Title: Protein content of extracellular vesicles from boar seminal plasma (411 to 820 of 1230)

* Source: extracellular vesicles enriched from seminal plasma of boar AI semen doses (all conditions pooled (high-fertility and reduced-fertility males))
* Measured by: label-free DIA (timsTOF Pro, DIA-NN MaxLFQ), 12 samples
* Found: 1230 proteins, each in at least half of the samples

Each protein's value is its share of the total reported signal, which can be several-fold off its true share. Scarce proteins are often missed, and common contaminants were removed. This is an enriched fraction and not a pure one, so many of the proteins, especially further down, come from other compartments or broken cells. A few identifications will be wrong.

* SLC5A1, Sodium/glucose cotransporter 1	120 ppm
* TBC1D10A, TBC1 domain family member 10A	120 ppm
* NAGA, Alpha-galactosidase	110 ppm
* CHP1, Calcineurin like EF-hand protein 1	110 ppm
* TPM4, Tropomyosin alpha-4 chain	110 ppm
* ARHGAP18, Rho GTPase-activating protein 18	110 ppm
* FAM129B, Protein Niban 2	110 ppm
* SPESP1	110 ppm
* PTI	110 ppm, seen in 11 of 12
* PROC, Vitamin K-dependent protein C	110 ppm
* DDT, D-dopachrome decarboxylase	110 ppm
* GBA1, Lysosomal acid glucosylceramidase	110 ppm
* CTTN, Src substrate cortactin	110 ppm
* HSP90AA1, Heat shock protein HSP 90-alpha	110 ppm
* PEBP4, Phosphatidylethanolamine binding protein 4	110 ppm
* TGFB2, Transforming growth factor beta-2 proprotein	110 ppm
* ST13, Suppression of tumorigenicity 13 (Colon carcinoma) (Hsp70 interacting protein)	110 ppm
* A0A8D1GZE8, Uncharacterized protein	110 ppm
* CMBL, Carboxymethylenebutenolidase homolog	110 ppm
* STX12, Syntaxin-12	110 ppm
* FUCA2, Alpha-L-fucosidase	110 ppm
* CPNE3, Copine-3	110 ppm
* EEF2	100 ppm
* TMC5, Transmembrane channel-like protein	100 ppm
* NQO2, Ribosyldihydronicotinamide dehydrogenase [quinone]	100 ppm, seen in 11 of 12
* A0A480VX03, Charged multivesicular body protein 2a	100 ppm
* A0A480XEN9, Calsyntenin-1	100 ppm
* PAK3, non-specific serine/threonine protein kinase	100 ppm
* TLR2, Toll-like receptor 2	100 ppm
* CLTA, Clathrin light chain	100 ppm
* A0A480KGP4, Inter-alpha-trypsin inhibitor heavy chain H3	100 ppm
* MYO1C, Unconventional myosin-Ic	100 ppm
* LAP3, Cytosol aminopeptidase	100 ppm
* TUBB4B, Tubulin beta 4B class IVb	100 ppm
* CLDN23, Claudin 23	100 ppm
* CRISP1, Cysteine rich secretory protein 1	100 ppm
* LGALS3, Galectin	100 ppm
* PAG1	100 ppm
* DAB2, DAB adaptor protein 2	100 ppm
* STMN1, Stathmin	100 ppm
* ATP1B1, Sodium/potassium-transporting ATPase subunit beta-1	99 ppm
* ACO1, Cytoplasmic aconitate hydratase	99 ppm
* PCBD1	99 ppm
* TSPAN14	99 ppm
* A0A480HNU1, Collagen alpha-1(XVIII) chain isoform 2 preproprotein	98 ppm
* LUM	98 ppm
* S100A16	98 ppm, seen in 11 of 12
* TPPP2, Tubulin polymerization promoting protein family member 2	97 ppm
* LGMN, Legumain	97 ppm
* RAB8B, small monomeric GTPase	97 ppm
* A0A8D0IFR8	96 ppm
* MYO1D, Unconventional myosin-Id	96 ppm
* TOM1L1, Target of myb1 like 1 membrane trafficking protein	96 ppm
* STOM, Stomatin	95 ppm
* DNAJB9	95 ppm
* DHDH, Trans-1,2-dihydrobenzene-1,2-diol dehydrogenase	95 ppm
* A0A4X1VKL9, AHNAK nucleoprotein	94 ppm
* A0A8D0R3P2, Protein unc-93 homolog A	94 ppm, seen in 11 of 12
* GALM, Galactose mutarotase	94 ppm
* RNASE6, Epididymal protein 3B	93 ppm
* SNAP23, Synaptosomal-associated protein	93 ppm
* A0A4X1UED9, Heat shock-related 70 kDa protein 2	92 ppm
* PSAT1	92 ppm
* ADAM7, ADAM metallopeptidase domain 7	92 ppm
* A0A8D0I6I2	92 ppm
* EHD1, EH domain-containing protein 1	91 ppm
* ACR, Acrosin	91 ppm
* A0A4X1UJJ8, Brain enriched myelin associated protein 1	90 ppm, seen in 10 of 12
* EFNA1	90 ppm
* CRELD2, protein disulfide-isomerase	89 ppm, seen in 11 of 12
* A0A4X1V806, Ig-like domain-containing protein	89 ppm
* VEGFA, Vascular endothelial growth factor A	88 ppm, seen in 11 of 12
* HEBP1, Heme-binding protein 1	88 ppm
* PALS1	88 ppm
* ANXA7, Annexin	87 ppm
* A0A287BL04, Glutathione S-transferase	87 ppm
* VAMP3, Vesicle associated membrane protein 3	87 ppm
* HSP90B1, Endoplasmin	87 ppm
* LUZP2	87 ppm
* CNDP1, Carnosine dipeptidase 1	86 ppm
* A0A8D0IT85	86 ppm
* PKD2L2, Polycystin-2-like protein 2	86 ppm
* CPB2	85 ppm
* TUBB, Tubulin beta chain	85 ppm
* DSC2, Desmocollin 2	85 ppm
* A0A8D0M1U0, UBC core domain-containing protein	85 ppm
* TMEM30B, Cell cycle control protein	85 ppm
* RAD23B	85 ppm
* PPT1	84 ppm, seen in 11 of 12
* PRNP, Major prion protein	84 ppm
* A0A287A022, Epididymal-specific lipocalin-9 isoform X1	84 ppm, seen in 10 of 12
* TMC4, Transmembrane channel-like protein	84 ppm
* CTBS	84 ppm, seen in 11 of 12
* PNP, Purine nucleoside phosphorylase	83 ppm
* A0A8D0MST9, tryptase	83 ppm
* PMM2, Phosphomannomutase	83 ppm
* A0A480SKP2, Cytosolic non-specific dipeptidase	82 ppm
* A0A4X1VFW3, Protein phosphatase 1L	82 ppm
* CBR3, Carbonyl reductase (NADPH)	81 ppm
* PDCD10	81 ppm
* PODXL, Podocalyxin	81 ppm
* VTA1, Vacuolar protein sorting-associated protein VTA1 homolog	81 ppm
* ESD, S-formylglutathione hydrolase	80 ppm
* SLC31A1, High affinity copper uptake protein 1	80 ppm
* YWHAG, Tyrosine 3-monooxygenase/tryptophan 5-monooxygenase activation protein gamma	80 ppm
* A0A4X1VYY4, Ig-like domain-containing protein	80 ppm
* P3H4, Endoplasmic reticulum protein SC65	79 ppm
* A0A4X1UG77, Calpain-5	79 ppm
* H3-3A, Histone H3.3	79 ppm
* GGH, folate gamma-glutamyl hydrolase	79 ppm
* AFP, Alpha-fetoprotein	79 ppm
* ADH5, S-(hydroxymethyl)glutathione dehydrogenase	78 ppm
* A0A480KHP3, Fumarylacetoacetase	78 ppm
* FKBP1A, peptidylprolyl isomerase	77 ppm
* A0A480W191, 1-phosphatidylinositol 4,5-bisphosphate phosphodiesterase	77 ppm
* LYN, Tyrosine-protein kinase	77 ppm
* A0A4X1TEN6, N-acetylgalactosamine-6-sulfatase	77 ppm
* INPP5A, inositol-polyphosphate 5-phosphatase	76 ppm, seen in 8 of 12
* KRT18, Keratin 18	76 ppm
* PRKACA, cAMP-dependent protein kinase catalytic subunit alpha	76 ppm
* A0A4X1VB26, Protein disulfide-isomerase	76 ppm
* A0A480MTE2, Polycystin family receptor for egg jelly	75 ppm
* DNAJC5, DnaJ homolog subfamily C member 5	75 ppm
* RAB27A, Ras-related protein Rab-27A	75 ppm
* A0A287AE08, Disintegrin and metalloproteinase domain-containing protein 9	75 ppm, seen in 10 of 12
* HAPLN1, Hyaluronan and proteoglycan link protein 1	75 ppm, seen in 11 of 12
* CHMP4A	74 ppm
* A0A287BM70	74 ppm
* SNX18, Sorting nexin 18	73 ppm
* CA1, Carbonic anhydrase	73 ppm
* HEXA, Beta-hexosaminidase	73 ppm
* CHMP3, Charged multivesicular body protein 3	73 ppm
* SEMA3C, Semaphorin-3C	73 ppm
* A0A4X1TRJ8, Large ribosomal subunit protein P2	72 ppm
* RAN	72 ppm
* SOD3	72 ppm
* DCXR, L-xylulose reductase	72 ppm
* ANO6, Anoctamin	72 ppm
* A0A480VUV2, Signal peptide, CUB and EGF-like domain-containing protein 3 isoform X1	72 ppm, seen in 10 of 12
* B4GALT1, Beta-1,4-galactosyltransferase	72 ppm
* PPP1CB, Serine/threonine-protein phosphatase PP1-beta catalytic subunit	71 ppm
* ENOSF1, Mitochondrial enolase superfamily member 1	71 ppm
* CTH, Cystathionine gamma-lyase	71 ppm
* GRB2	70 ppm
* CAPZA1, F-actin-capping protein subunit alpha	70 ppm
* HYOU1, Hypoxia up-regulated protein 1	70 ppm
* SCARB1, Scavenger receptor class B member 1	70 ppm, seen in 11 of 12
* A0A481CJI3, Patched domain-containing protein 3	70 ppm
* EML2, EMAP like 2	69 ppm
* OCLN, Occludin	69 ppm
* VPS25, Vacuolar protein-sorting-associated protein 25	69 ppm
* PALM, Paralemmin-1	69 ppm
* PRKAR1A, cAMP-dependent protein kinase type I-alpha regulatory subunit	68 ppm
* WASF2, Wiskott-Aldrich syndrome protein family member	68 ppm
* A0A8D0JAY8	68 ppm
* ANXA4, Annexin A4	68 ppm
* B4GALNT3, Beta-1,4-N-acetylgalactosaminyltransferase	68 ppm
* PCBP1	68 ppm
* RAB13, Ras-related protein Rab-13	67 ppm
* A0A4X1UGI6, Alpha-mannosidase	67 ppm
* PDCD6, Programmed cell death protein 6	66 ppm
* SPAG11, Sperm associated antigen 11	66 ppm
* A0A481AA16, Endothelial protein C receptor	66 ppm
* SEMA3F, Semaphorin 3F	66 ppm
* A0A4X1T8B0, Immunoglobulin domain-containing protein	66 ppm
* ARL15	66 ppm
* EIF4A2, ATP-dependent RNA helicase	65 ppm
* OS9, Endoplasmic reticulum lectin	65 ppm
* A0A480I1E8, Procollagen-lysine,2-oxoglutarate 5-dioxygenase 1	65 ppm
* LOC102159591, LRRC37A/B like protein 1 C-terminal domain-containing protein	65 ppm, seen in 10 of 12
* CALR, Calreticulin	65 ppm
* RAP1B, small monomeric GTPase	64 ppm, seen in 11 of 12
* LZTFL1	64 ppm
* STK24, Serine/threonine-protein kinase 24	64 ppm
* CAPZB	64 ppm
* CAPN1, Calpain-1 catalytic subunit	63 ppm
* GNG5, Guanine nucleotide-binding protein subunit gamma	63 ppm
* ENSA	63 ppm
* AAMDC	63 ppm
* LOC110255172	63 ppm
* ASPH, Aspartyl/asparaginyl beta-hydroxylase	63 ppm
* A0A480JSR1, General vesicular transport factor p115	63 ppm
* SCIN, Scinderin	63 ppm
* A0A480IQ78, Endogenous retrovirus group S71 member 1 Env polyprotein	62 ppm
* MAN2A1, Alpha-mannosidase	62 ppm, seen in 11 of 12
* ARPC4	62 ppm
* NME1, Nucleoside diphosphate kinase	62 ppm
* TBCA, Tubulin-specific chaperone A	62 ppm
* ARPC2, Arp2/3 complex 34 kDa subunit	62 ppm
* A0A8D0P3S0, Lysosomal Pro-X carboxypeptidase	62 ppm, seen in 11 of 12
* PRKAR2A, cAMP-dependent protein kinase type II-alpha regulatory subunit	61 ppm
* STIP1, Stress-induced-phosphoprotein 1	61 ppm
* LOC110255463, Uncharacterized protein	61 ppm, seen in 8 of 12
* A0A8D0J3N6	61 ppm
* DAAM1, Disheveled-associated activator of morphogenesis 1	61 ppm
* G6PD, Glucose-6-phosphate 1-dehydrogenase	61 ppm
* SLC9A3	61 ppm
* A0A480HAE4, WD repeat-containing protein 1	60 ppm
* PGAM1, Phosphoglycerate mutase	60 ppm, seen in 11 of 12
* DIP2B, Disco-interacting protein 2-like B	60 ppm
* GLUL, Glutamine synthetase	60 ppm
* A0A4X1VUF2, Elongin-B	60 ppm, seen in 11 of 12
* GLB1, Beta-galactosidase	59 ppm
* RNASE12	59 ppm, seen in 10 of 12
* CAST, Calpastatin	59 ppm
* GOT1, Aspartate aminotransferase, cytoplasmic	58 ppm
* BAG3, BAG family molecular chaperone regulator 3	58 ppm, seen in 11 of 12
* GLB1L2, Beta-galactosidase	58 ppm
* A0A5G2R2G3	58 ppm, seen in 10 of 12
* SLC24A2, Solute carrier family 24 member 2	58 ppm, seen in 8 of 12
* ATP5B, ATP synthase subunit beta	58 ppm
* A0A480X877, Transforming growth factor-beta-induced protein ig-h3	58 ppm
* PPIC, Peptidyl-prolyl cis-trans isomerase	58 ppm
* RAB2A, RAB2A, member RAS oncogene family	57 ppm
* EPPIN, Epididymal peptidase inhibitor	57 ppm
* A0A8D1GAD4, Inter-alpha-trypsin inhibitor heavy chain H4	57 ppm, seen in 9 of 12
* CD2AP, SH3 domain-containing kinase-binding protein 1	57 ppm
* A0A480PUQ0, Transcobalamin-2	57 ppm
* MOB1B, MOB kinase activator 1B	57 ppm
* TTC38, Tetratricopeptide repeat protein 38	57 ppm
* FAS, Tumor necrosis factor receptor superfamily member 6	57 ppm
* TKT, transketolase	57 ppm
* RAB31, RAB31, member RAS oncogene family	57 ppm, seen in 11 of 12
* A0A4X1UNZ3, Interleukin-1	57 ppm
* GLO1, Lactoylglutathione lyase	57 ppm
* RPS6KA3, Ribosomal protein S6 kinase	57 ppm
* A0A8D0I9E5	56 ppm
* RRAS2	56 ppm
* TMEM79, Transmembrane protein 79	56 ppm, seen in 9 of 12
* MTHFD1, C-1-tetrahydrofolate synthase, cytoplasmic	56 ppm
* CHMP6, Charged multivesicular body protein 6	56 ppm
* ACTR3, Actin-related protein 3	56 ppm
* MAT1A	56 ppm
* LOC100626015, Uncharacterized protein	56 ppm, seen in 8 of 12
* HK1, hexokinase	56 ppm
* CD63, Tetraspanin	55 ppm
* A0A4X1UZX7, Tyrosine-protein kinase STYK1	55 ppm
* NAPA	55 ppm
* PCMT1, Protein-L-isoaspartate(D-aspartate) O-methyltransferase	55 ppm
* AMY2, Pancreatic alpha-amylase	55 ppm
* MGAT1, Alpha-1,3-mannosyl-glycoprotein 2-beta-N-acetylglucosaminyltransferase	55 ppm, seen in 11 of 12
* A0A8D0ZP90, Zinc-alpha-2-glycoprotein	55 ppm, seen in 11 of 12
* CAPNS1, Calpain small subunit 1	55 ppm
* TMEM19, Ras-related protein Rab-21	54 ppm
* LAMP1	54 ppm
* EFEMP2, EGF-containing fibulin-like extracellular matrix protein 2	54 ppm, seen in 10 of 12
* A0A4X1TIW4, Cytoplasmic FMR1-interacting protein	54 ppm
* DMBT1, Scavenger receptor cysteine-rich domain-containing protein DMBT1	54 ppm
* PPA1, inorganic diphosphatase	54 ppm
* PSMD9, 26S proteasome non-ATPase regulatory subunit 9	54 ppm
* PEPD, Xaa-Pro dipeptidase	54 ppm, seen in 11 of 12
* DNAJA2, DnaJ homolog subfamily A member 2	54 ppm, seen in 9 of 12
* SLK, non-specific serine/threonine protein kinase	53 ppm
* VCL, Vinculin	53 ppm
* GLCE, heparosan-N-sulfate-glucuronate 5-epimerase	53 ppm
* GFPT1, Glutamine--fructose-6-phosphate aminotransferase [isomerizing] 1	53 ppm
* FBP1, Fructose-1,6-bisphosphatase 1	53 ppm
* A0A480HQK2, Coagulation factor VIII	53 ppm
* A0A4X1UEJ1, PH domain-containing protein	52 ppm
* A0A8D1PJE3, Acid sphingomyelinase-like phosphodiesterase	52 ppm
* TOM1, Target of myb1 membrane trafficking protein	52 ppm
* RNASET2, Ribonuclease T2	52 ppm, seen in 11 of 12
* PYGL, Alpha-1,4 glucan phosphorylase	52 ppm, seen in 10 of 12
* CYCS, Cytochrome c	52 ppm, seen in 10 of 12
* ARHGDIB	52 ppm
* LANCL1	52 ppm
* A0A4X1VXK3, Mucin 6, oligomeric mucus/gel-forming	51 ppm
* LY6K, Lymphocyte antigen 6 family member K	51 ppm, seen in 9 of 12
* HPN, Serine protease hepsin	51 ppm, seen in 11 of 12
* FAM177A1, Family with sequence similarity 177 member A1	51 ppm
* SLC3A2	51 ppm
* PFN2	51 ppm
* NAPG, Gamma-soluble NSF attachment protein	51 ppm
* LMNA, Prelamin-A/C	50 ppm, seen in 11 of 12
* EIF5A, Translation initiation factor 5A C-terminal domain-containing protein	50 ppm
* ACP1, Low molecular weight phosphotyrosine protein phosphatase	50 ppm
* A0A286ZNZ8, Non-specific serine/threonine protein kinase	50 ppm
* ADAM9, ADAM metallopeptidase domain 9	50 ppm
* A0A8D0JEP4	50 ppm
* APOA1BP, NAD(P)H-hydrate epimerase	50 ppm, seen in 11 of 12
* ERK2, Mitogen-activated protein kinase	50 ppm
* A0A480SFR1, Glycine--tRNA ligase	50 ppm, seen in 11 of 12
* ASAH1, Acid ceramidase	50 ppm
* UFM1, Ubiquitin-fold modifier 1	50 ppm
* A0A480U068, Glyoxalase domain-containing protein 4	50 ppm
* UBA1, Ubiquitin-like modifier-activating enzyme 1	50 ppm
* A0A4X1W614, Mannosyl-oligosaccharide glucosidase	49 ppm
* CPQ, Carboxypeptidase Q	49 ppm
* SRI, Sorcin	48 ppm
* PGLS, 6-phosphogluconolactonase	48 ppm
* DPP3	48 ppm
* MPZL1, Myelin protein zero like 1	48 ppm
* GCNT2	48 ppm
* A0A8D1GGQ5, IF rod domain-containing protein	48 ppm, seen in 8 of 12
* A0A4X1USP3, alpha-N-acetylgalactosaminide alpha-2,6-sialyltransferase	48 ppm, seen in 10 of 12
* ARSA, Arylsulfatase A	48 ppm
* ENPEP, Glutamyl aminopeptidase	47 ppm
* A0A4X1SWR3, IQ motif containing GTPase activating protein 2	47 ppm
* CAPS	47 ppm, seen in 11 of 12
* A0A8D0YI30, Involucrin	47 ppm, seen in 9 of 12
* A0A4X1WC36, Keratin, type II cytoskeletal 7	47 ppm, seen in 11 of 12
* MTHFR, Methylenetetrahydrofolate reductase	46 ppm
* PPP3CA, Serine/threonine-protein phosphatase	46 ppm
* FRK, Tyrosine-protein kinase	46 ppm
* PRXL2B, Prostamide/prostaglandin F synthase	46 ppm
* SRC	46 ppm
* CC2D1B, Coiled-coil and C2 domain-containing protein 1B	46 ppm
* TXNDC17, Thioredoxin domain-containing protein 17	46 ppm
* GSS, Glutathione synthetase	46 ppm
* CHMP1A, Charged multivesicular body protein 1A	46 ppm, seen in 11 of 12
* CAPG	46 ppm
* ECM1, Extracellular matrix protein 1	46 ppm, seen in 11 of 12
* A0A480T5G5, Cysteine-rich motor neuron 1 protein	46 ppm
* BTD, Biotinidase	46 ppm, seen in 11 of 12
* NOTCH1, Neurogenic locus notch homolog protein 1	45 ppm, seen in 11 of 12
* A0A8D1YFQ8, VWFD domain-containing protein	45 ppm, seen in 11 of 12
* ACY1, Aminoacylase-1	45 ppm, seen in 11 of 12
* ATP6V1B2	45 ppm, seen in 10 of 12
* LOC100521647, NKG2D ligand 4-like	45 ppm, seen in 9 of 12
* TARS1	45 ppm
* PLOD2	45 ppm, seen in 11 of 12
* ABCB5	45 ppm
* ACTN4, Actinin, alpha 4	45 ppm
* NEDD4L, HECT-type E3 ubiquitin transferase	45 ppm, seen in 11 of 12
* HPCAL1, Hippocalcin-like protein 1	45 ppm
* SDCBP2, Syndecan binding protein 2	45 ppm
* RALB	44 ppm, seen in 11 of 12
* LRRC26, Leucine rich repeat containing 26	44 ppm, seen in 11 of 12
* A0A480X592, N-acetyltaurine hydrolase	44 ppm
* RANBP1, Ran-specific GTPase-activating protein	44 ppm, seen in 9 of 12
* ANO1	44 ppm
* VCP, Transitional endoplasmic reticulum ATPase	44 ppm
* AKR7A2, Aldo-keto reductase family 7 member A2	44 ppm
* XDH, Xanthine dehydrogenase	43 ppm, seen in 9 of 12
* ENPP1, Alkaline phosphodiesterase I	43 ppm
* LANCL2, LanC-like protein 2	43 ppm
* NIT2, Omega-amidase NIT2	43 ppm
* A0A4X1WCA4, Spectrin beta chain	43 ppm, seen in 11 of 12
* MYO6, Unconventional myosin-VI	43 ppm
* ATP1A4, Sodium/potassium-transporting ATPase subunit alpha	43 ppm
* CSNK1G3, non-specific serine/threonine protein kinase	43 ppm
* PGM2, Phosphoglucomutase 2	43 ppm
* GK5	42 ppm, seen in 11 of 12
* GNPDA1, Glucosamine-6-phosphate isomerase	42 ppm
* KTN1, Kinectin 1	42 ppm
* COL3A1, Collagen type III alpha 1 chain	42 ppm
* A0A480PYA7, Ly6/PLAUR domain-containing protein 4	42 ppm
* CRACDL, CRACD like	42 ppm, seen in 10 of 12
* LCN8, Lipocalin 8	42 ppm
* A0A8D0Q5D9, Serine hydroxymethyltransferase	42 ppm, seen in 11 of 12
* PPEF1	42 ppm
* PITPNB, Phosphatidylinositol transfer protein beta isoform	42 ppm
* CAPZA2, F-actin-capping protein subunit alpha-2	41 ppm
* USP14, Ubiquitin carboxyl-terminal hydrolase	41 ppm
* PRPS2	41 ppm
* THSD8	41 ppm, seen in 10 of 12
* GSTZ1, Maleylacetoacetate isomerase	41 ppm
* SND1, Staphylococcal nuclease domain-containing protein	41 ppm
* ALDOC, Fructose-bisphosphate aldolase	41 ppm, seen in 11 of 12
* UBE2L3, E2 ubiquitin-conjugating enzyme	41 ppm
* A0A480MRN4, Lysosomal alpha-glucosidase	41 ppm, seen in 10 of 12
* PFDN1, Prefoldin subunit 1	41 ppm, seen in 11 of 12
* PYCARD, Apoptosis-associated speck-like protein containing a CARD	41 ppm
* A0A4X1VAQ1, Serpin domain-containing protein	41 ppm
* SORL1, Sortilin-related receptor	41 ppm
* BPNT2, Golgi-resident adenosine 3',5'-bisphosphate 3'-phosphatase	41 ppm, seen in 11 of 12
* STK25, Serine/threonine kinase 25	41 ppm, seen in 11 of 12
* IMPA1, Inositol monophosphatase 1	40 ppm
* PLSCR1, Phospholipid scramblase	40 ppm
* DMTN, Dematin	40 ppm, seen in 11 of 12
* TACSTD1, Epithelial cell adhesion molecule	40 ppm
* PATJ	39 ppm
* BROX	39 ppm
* GRHPR, Glyoxylate reductase/hydroxypyruvate reductase	39 ppm
* LRRC57	39 ppm
* ISCA2	38 ppm
* RAB25, Ras-related protein Rab-25	38 ppm, seen in 11 of 12
* CD5L, CD5 molecule like	38 ppm, seen in 11 of 12
* NCKAP1, Nck-associated protein 1	38 ppm
* ACTR2, Actin-related protein 2	38 ppm
* PDLIM1, PDZ and LIM domain 1	38 ppm
* FASN	38 ppm
* APOC2	38 ppm, seen in 9 of 12
* PRSS22, tryptase	38 ppm, seen in 9 of 12
* IGF1, Insulin-like growth factor 1	38 ppm
* CANT1, Soluble calcium-activated nucleotidase 1	37 ppm
* UCHL3	37 ppm, seen in 8 of 12
* CSAD, Cysteine sulfinic acid decarboxylase	37 ppm
* A0A8D1S2K7, Sulfhydryl oxidase	37 ppm, seen in 10 of 12
* CPNE1	37 ppm, seen in 9 of 12
* YWHAH, Tyrosine 3-monooxygenase/tryptophan 5-monooxygenase activation protein eta	37 ppm
* TMED10, Transmembrane emp24 domain-containing protein 10	37 ppm
* PPP1R7, Protein phosphatase 1 regulatory subunit 7	37 ppm, seen in 11 of 12
* PPP1R2, Protein phosphatase 1, regulatory (Inhibitor) subunit 2	37 ppm, seen in 10 of 12
* LIPA, Lipase	37 ppm
* RCN2, Reticulocalbin 2	36 ppm, seen in 11 of 12
* CST6, Cystatin E/M	36 ppm
* PLCL2, Phosphoinositide phospholipase C	36 ppm
* PGD	36 ppm
* RAB18, Ras-related protein Rab-18	36 ppm
* RNH1, Ribonuclease inhibitor	36 ppm, seen in 11 of 12
* TMEM100	35 ppm
* A0A481B0J7, Carbamoyl-phosphate synthase [ammonia], mitochondrial	35 ppm
* GNS, N-acetylglucosamine-6-sulfatase	35 ppm, seen in 11 of 12
* TMOD3, Tropomodulin 3	35 ppm
* NPEPPS	35 ppm
* HSPA4, Heat shock 70 kDa protein 4	35 ppm
* ATP6AP1, ATPase H+ transporting accessory protein 1	35 ppm
* A0A286ZLI7, MHC class I-like antigen recognition-like domain-containing protein	34 ppm, seen in 10 of 12
* A0A287BJG7	34 ppm